**NCU02459 (DUF52 domain-containing protein) in Neurospora crassa**

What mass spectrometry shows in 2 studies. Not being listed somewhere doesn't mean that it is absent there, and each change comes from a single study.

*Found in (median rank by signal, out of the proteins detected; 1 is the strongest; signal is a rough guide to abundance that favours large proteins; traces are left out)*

* conidia: rank 500 of 3600 (1 study)
* mycelium: rank 860 of 3600 (1 study)
* cultured cells: rank 1500 of 3600 (1 study)